pyrC, Dihydroorotase, Streptomyces coelicolor

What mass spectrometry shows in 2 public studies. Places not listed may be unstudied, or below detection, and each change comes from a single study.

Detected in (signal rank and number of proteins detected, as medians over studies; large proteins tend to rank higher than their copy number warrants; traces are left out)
- cultured cells | #650 of 1900 (2 studies, 210 to 1100)

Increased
- Streptomyces coelicolor colonies grown on SFM agar | strain 2H1I vs wild type | 27-fold (n=3)
- Streptomyces coelicolor colonies grown on SFM agar | strain 9H1A vs wild type | 28-fold (n=3)